# Mus musculus Blvrb Flavin reductase (NADPH) (entries 1 to 249 of 499)

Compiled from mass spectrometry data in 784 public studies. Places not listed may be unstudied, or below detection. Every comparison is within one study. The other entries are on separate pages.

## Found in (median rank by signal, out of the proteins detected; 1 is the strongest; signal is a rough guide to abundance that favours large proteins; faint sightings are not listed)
• splenic red pulp macrophages: #39 of 6400 (1 study)
• pelvis: #59 of 6100 (1 study)
• forearm bone: #62 of 6400 (1 study)
• reticulocytes: #43 of 2000 (1 study)
• calvaria: #80 of 4600 (1 study)
• cultured microglia: #100 of 7000 (1 study)
• preosteoclasts: #110 of 5600 (1 study)
• bone marrow stromal cells: #41 of 800 (1 study)
• peritoneal macrophages: #140 of 6800 (1 study)
• bone marrow-derived macrophages (Mus musculus with Mycobacterium avium): #87 of 2100 (1 study)
• femur: #130 of 3700 (2 studies, 54 to 210)
• spleen: #170 of 6100 (13 studies, middle half 82 to 210)
• epididymal white adipose tissue: #170 of 4800 (5 studies, 150 to 960)
• bone marrow: #120 of 2600 (5 studies, 67 to 170)
• bone marrow-derived macrophages: #150 of 3600 (13 studies, middle half 130 to 190)
• peritoneal mast cells: #170 of 4700 (1 study)
• subcutaneous adipose tissue: #210 of 6200 (2 studies, 180 to 230)
• visceral adipose tissue: #220 of 6300 (2 studies, 180 to 260)
• liver sinusoidal endothelial cells: #280 of 6500 (1 study)
• Renca cells: #100 of 920 (1 study)
• alveolar macrophages: #220 of 4000 (1 study)
• peritoneal exudate cells: #270 of 4700 (1 study)
• neuroblastoma tumor: #370 of 8200 (2 studies, 250 to 490)
• cochlea: #150 of 1300 (1 study)
• preCFU-E bone marrow progenitors: #290 of 4400 (1 study)
• Hepa 1-6 cells: #340 of 6100 (2 studies, 200 to 490)
• Paneth cells (Mus musculus with Salmonella enterica): #310 of 4600 (1 study)
• J774A.1 cells: #370 of 5900 (1 study)
• lung: #340 of 5000 (22 studies, middle half 210 to 590)
• gonadal white adipocytes: #420 of 7600 (1 study)
• subcutaneous white adipose tissue: #390 of 6100 (3 studies, 180 to 400)
• immortalized macrophages: #300 of 3400 (2 studies, 210 to 380)
• Paneth cells: #340 of 4600 (1 study)
• gonadal adipose tissue: #440 of 6400 (1 study)
• liver: #370 of 4400 (98 studies, middle half 300 to 560)
• marginal zone B cells: #390 of 4900 (1 study)
• splenic marginal zone B cells: #390 of 4900 (1 study)
• spleen B cells: #450 of 5900 (2 studies, 400 to 510)
• monocytic MDSCs: #260 of 1900 (1 study)
• primary hepatocytes: #430 of 4900 (2 studies, 310 to 550)
• aorta: #320 of 2800 (6 studies, 160 to 500)
• kidney glomerulus: #580 of 8800 (1 study)
• bone marrow-derived dendritic cells (Mus musculus with Murine coronavirus): #320 of 2600 (1 study)
• NIH-3T3 cells: #420 of 4300 (9 studies, middle half 390 to 690)
• adipose tissue: #530 of 6500 (1 study)
• muscle stem cells: #500 of 5900 (2 studies, 420 to 580)
• sciatic nerve: #490 of 5500 (6 studies, 400 to 1400)
• ascites: #250 of 1500 (2 studies, 170 to 330)
• bone marrow-derived dendritic cells: #360 of 2900 (2 studies, 270 to 460)
• intestinal crypts: #430 of 4100 (1 study)
• immortalized bone marrow-derived macrophages: #460 of 4400 (5 studies, 120 to 1000)
• trachea: #260 of 1300 (1 study)
• peripheral nerve: #400 of 2900 (1 study)
• lineage-negative bone marrow cells: #470 of 4000 (1 study)
• ear dermis: #330 of 2000 (1 study)
• Hoxb8-derived macrophages: #540 of 5100 (2 studies, 510 to 570)
• brown adipose tissue: #490 of 3800 (12 studies, middle half 380 to 630)
• thoracic aorta: #530 of 4400 (2 studies, 340 to 720)
• microglia: #610 of 5600 (10 studies, middle half 410 to 760)
• spinal cord macrophages: #750 of 8400 (1 study)
• macrophages: #620 of 5500 (2 studies, 240 to 990)
• BMA3.1A7 cells: #620 of 5500 (1 study)
• BV-2 cells: #650 of 6000 (5 studies, 270 to 2000)
• paw skin: #700 of 6900 (2 studies, 650 to 760)
• nucleus pulposus: #570 of 4300 (1 study)
• orthotopic ovarian tumor: #270 of 930 (1 study)
• liver endothelial cells: #560 of 4100 (1 study)
• mini-oocytes: #690 of 6000 (1 study)
• lung adenocarcinoma cells: #660 of 5500 (1 study)
• heart: #530 of 3400 (35 studies, middle half 410 to 1000)
• blood plasma: #260 of 840 (10 studies, middle half 190 to 300)
• ovary: #760 of 6900 (2 studies, 650 to 880)
• blood basophils: #560 of 3700 (1 study)
• rectus femoris muscle: #480 of 2700 (1 study)
• CGR8 cells: #730 of 6000 (1 study)
• mast cells: #770 of 6600 (1 study)
• bone marrow pro/pre-B cells: #620 of 4200 (1 study)
• gonadal white adipose tissue: #310 of 1000 (1 study)
• N9 microglia: #770 of 6300 (1 study)
• dorsal root ganglion macrophages: #430 of 1900 (1 study)
• intestine: #910 of 7600 (3 studies, 800 to 1100)
• stomach: #920 of 7700 (3 studies, 600 to 1100)
• LSK hematopoietic stem and progenitor cells: #410 of 1500 (1 study)
• CT26 cells: #490 of 2100 (1 study)
• E0771 cells: #840 of 6000 (1 study)
• Hoxb8-derived neutrophils: #680 of 3900 (1 study)
• dorsal root ganglion: #970 of 7900 (3 studies, 860 to 2000)
• kidney (Mus musculus with Mouse kidney parvovirus): #500 of 2100 (1 study)
• cancer-associated fibroblasts: #820 of 5500 (1 study)
• prostate: #620 of 3100 (2 studies, 500 to 720)
• circle of Willis: #700 of 4000 (1 study)
• pericytes: #800 of 5000 (1 study)
• spinal cord: #650 of 3300 (5 studies, 590 to 710)
• IMG microglial cells: #1000 of 7700 (2 studies, 970 to 1000)
• type II pneumocytes: #460 of 1600 (1 study)
• hepatocytes: #720 of 3900 (5 studies, 220 to 1400)
• Ba/F3 cells: #820 of 4900 (3 studies, 750 to 1400)
• tendon: #640 of 3000 (2 studies, 380 to 890)
• osteoclasts: #690 of 3400 (1 study)
• GT1-7 cells: #720 of 3700 (1 study)
• sublingual gland: #740 of 3900 (1 study)
• right atrium: #890 of 5500 (2 studies, 240 to 1500)
• preMegE bone marrow progenitors: #780 of 4200 (1 study)
• small mesenteric artery: #400 of 1100 (1 study)
• muscle: #720 of 3500 (2 studies, 370 to 1100)
• blood plasma (Mus musculus with Candida albicans): #260 of 450 (1 study)
• left ventricle: #840 of 4700 (6 studies, 470 to 1800)
• bronchoalveolar lavage fluid: #530 of 1900 (2 studies, 360 to 710)
• submandibular gland: #770 of 3900 (1 study)
• blood serum: #380 of 950 (2 studies, 360 to 400)
• back skin dermis: #540 of 1900 (1 study)
• pancreatic epithelial cells: #910 of 5400 (1 study)
• C2C12 myotubes: #770 of 3800 (3 studies, 530 to 4200)
• large intestine: #1100 of 7300 (1 study)
• cecum: #830 of 4200 (1 study)
• reprogrammed hepatocytes: #790 of 3800 (1 study)
• activated B cells: #1100 of 7800 (2 studies, 1100 to 1200)
• soleus muscle: #760 of 3500 (8 studies, middle half 480 to 900)
• seminal vesicle: #310 of 560 (1 study)
• frontal cortex: #860 of 4200 (3 studies, 90 to 2700)
• kidney: #940 of 5100 (26 studies, middle half 780 to 1200)
• cortical astrocytes: #1100 of 6500 (1 study)
• back skin: #800 of 3600 (1 study)
• cortical cultures: #870 of 4200 (1 study)
• forepaw: #800 of 3500 (1 study)
• pluripotent stem cells: #1100 of 7000 (1 study)
• RAW264.7 cells: #970 of 5100 (4 studies, 750 to 2000)
• kidney cortex: #580 of 1800 (1 study)
• cerebrospinal fluid: #520 of 1500 (6 studies, 360 to 1100)
• left atrium: #1000 of 5300 (2 studies, 250 to 1800)
• saliva: #720 of 2700 (1 study)
• thymus: #1200 of 7900 (2 studies, 1000 to 1500)
• bEnd.3 cells: #1000 of 5300 (2 studies, 910 to 1200)
• cortical cultures (Mus musculus with Human alphaherpesvirus 1): #910 of 4100 (1 study)
• heart infarct border zone: #770 of 2900 (1 study)
• pancreatic ductal adenocarcinoma xenograft (Homo sapiens with Mus musculus): #760 of 2800 (1 study)
• C2C12 cells: #1200 of 7200 (1 study)
• extensor digitorum longus muscle: #840 of 3400 (2 studies, 770 to 910)
• synovial fluid: #650 of 2000 (1 study)
• cardiac outflow tract: #1200 of 6200 (1 study)
• sperm: #980 of 4200 (3 studies, 840 to 1900)
• skin: #790 of 2600 (4 studies, 520 to 1300)
• mammary xenograft tumor (Homo sapiens with Mus musculus): #1400 of 8100 (1 study)
• lung tumor: #1100 of 5000 (2 studies)
• brain endothelial cells: #870 of 3100 (7 studies, 350 to 1800)
• abscess interface (Mus musculus with Staphylococcus aureus): #740 of 2200 (1 study)
• testis: #1200 of 5200 (9 studies, middle half 880 to 1200)
• pancreas: #1300 of 7000 (3 studies, 1100 to 1400)
• leukemia stem cells: #1300 of 6100 (2 studies, 800 to 1700)
• urine: #400 of 610 (3 studies, 140 to 620)
• proximal colon: #1300 of 5900 (1 study)
• C2C12 myoblasts: #670 of 1700 (1 study)
• B cells: #1300 of 6000 (3 studies, 380 to 2500)
• blood myeloid cells: #1300 of 6000 (1 study)
• tenocytes: #1300 of 6200 (1 study)
• AML cells: #1200 of 5600 (1 study)
• MH22a cells: #1300 of 6300 (1 study)
• colon crypt stem cells: #670 of 1600 (1 study)
• right ventricle: #1200 of 4800 (4 studies, 370 to 2000)
• colon absorptive progenitor cells: #690 of 1600 (1 study)
• nucleus accumbens: #1000 of 3600 (2 studies)
• skeletal muscle: #970 of 3200 (16 studies, middle half 700 to 1300)
• hypothalamus: #1200 of 5000 (8 studies, middle half 900 to 1400)
• Neuro-2a cells: #1400 of 6900 (3 studies, 960 to 3400)
• calvarial osteoblasts: #1200 of 4800 (1 study)
• distal colon: #1400 of 6000 (1 study)
• brainstem: #1300 of 5000 (2 studies, 1000 to 1500)
• flexor digitorum brevis muscle: #730 of 1700 (1 study)
• RAW264.7 cells (Mus musculus with Streptococcus suis): #950 of 2800 (1 study)
• colon enterocytes: #700 of 1500 (1 study)
• colonic mucus: #700 of 1500 (1 study)
• Pfa1 embryonic fibroblasts: #800 of 1900 (1 study)
• superior mesenteric artery: #900 of 2400 (1 study)
• muscle-tendon junction: #1100 of 3400 (1 study)
• colon (Mus musculus with Citrobacter rodentium): #1300 of 4700 (1 study)
• kidney abscess (Mus musculus with Staphylococcus aureus): #850 of 2100 (1 study)
• aortic arch: #830 of 1900 (2 studies, 780 to 870)
• colon tuft cells: #550 of 830 (1 study)
• ileum: #1100 of 3600 (2 studies, 780 to 1500)
• glomerular endothelial cells: #1200 of 4000 (1 study)
• oocytes: #1200 of 3900 (2 studies, 1000 to 1400)
• colon: #1100 of 3300 (12 studies, middle half 910 to 1200)
• TtT/GF cells: #860 of 2000 (1 study)
• glomeruli: #2000 of 9700 (1 study)
• renal proximal tubule cells: #900 of 2000 (1 study)
• skin fibroblasts: #1500 of 5400 (1 study)
• cortical GFP-negative cells: #1300 of 3900 (2 studies, 1200 to 1300)
• lens: #1100 of 3200 (1 study)
• cerebral cortex: #1400 of 5000 (13 studies, middle half 1300 to 1800)
• 3T3-L1 adipocytes: #1100 of 3000 (1 study)
• medial prefrontal cortex: #1000 of 2400 (1 study)
• jejunum: #1500 of 5400 (3 studies, 1300 to 2800)
• bone marrow inflammatory monocytes: #1700 of 6700 (1 study)
• cerebellum: #1300 of 3600 (11 studies, middle half 770 to 1400)
• gastrocnemius muscle: #1200 of 3100 (6 studies, 860 to 1300)
• inhibitory forebrain neurons: #1300 of 3800 (1 study)
• Y1 cells: #1200 of 3400 (1 study)
• brain: #1600 of 5400 (39 studies, middle half 1300 to 2100)
• alveolar type 2 cells: #1300 of 3700 (1 study)
• gastruloids: #1500 of 5000 (1 study)
• small intestine: #1700 of 6000 (2 studies, 1100 to 2200)
• heart left ventricle: #1200 of 2900 (7 studies, 420 to 1400)
• lung tumor-derived cells: #920 of 1800 (1 study)
• NCU10K cells: #1300 of 3600 (1 study)
• CD4+ T cells: #1900 of 7100 (7 studies, 930 to 4000)
• posterior presomitic mesoderm: #1900 of 7400 (1 study)
• cardiomyocytes: #1400 of 3900 (2 studies, 1000 to 1800)
• mIMCD3 cells: #1700 of 5500 (1 study)
• Purkinje cells: #1200 of 2600 (1 study)
• middle cerebral artery: #740 of 1100 (1 study)
• LM3 cells: #1700 of 5800 (1 study)
• pulmonary artery smooth muscle cells: #1100 of 2200 (1 study)
• triceps brachii muscle: #1000 of 2000 (1 study)
• anterior presomitic mesoderm: #2000 of 7500 (1 study)
• spermatogonia: #2000 of 7300 (1 study)
• mesangial cells: #1400 of 3500 (1 study)
• kidney tubules: #1800 of 6100 (2 studies, 1600 to 2100)
• neural stem cells: #1400 of 3600 (4 studies, 1000 to 2200)
• EpH4 cells: #1000 of 1800 (1 study)
• olfactory bulb: #1400 of 3600 (3 studies, 1200 to 2600)
• glomerulus: #1500 of 4200 (5 studies, 500 to 1900)
• primary neurons: #2300 of 9200 (1 study)
• aortic root: #1200 of 2400 (1 study)
• cortico-hippocampal neurons: #1500 of 3800 (1 study)
• cecal contents (microbial community with Mus musculus): #1000 of 1800 (1 study)
• neural progenitor cells: #1700 of 4600 (2 studies, 1200 to 2100)
• forebrain: #1700 of 4700 (2 studies, 980 to 2400)
• gastric epithelial cells: #1600 of 4400 (1 study)
• lymph node fibroblastic reticular cells: #1300 of 2800 (1 study)
• pancreatic cancer cells: #2100 of 7100 (1 study)
• AML12 cells: #1600 of 4100 (3 studies, 1500 to 2100)
• small cell lung cancer cells: #1900 of 5700 (1 study)
• quadriceps muscle: #1400 of 3100 (3 studies, 640 to 1900)
• fibroblasts: #2000 of 6400 (2 studies, 1900 to 2200)
• thalamus: #2400 of 8800 (1 study)
• embryonic stem cells: #1800 of 5000 (21 studies, middle half 1100 to 2400)
• dentate gyrus: #1800 of 4700 (1 study)
• cardiac endothelial cells: #1200 of 2100 (1 study)
• diaphragm: #2000 of 6100 (1 study)
• LLC cells: #1900 of 5500 (1 study)
• B16 cells: #2000 of 5600 (1 study)
• liver-recruited macrophages: #1800 of 4600 (1 study)
• ventral mesencephalon: #1000 of 1500 (1 study)
• prefrontal cortex: #2000 of 5600 (4 studies, 1700 to 2200)
• embryonic fibroblasts: #1800 of 4800 (22 studies, middle half 1300 to 2400)
• lung fibroblasts: #2200 of 7100 (1 study)
• lung neutrophils: #1700 of 4000 (2 studies, 1600 to 1800)
• hippocampus: #1800 of 4400 (36 studies, middle half 1400 to 2500)
• astrocytes: #2200 of 6800 (2 studies, 2100 to 2300)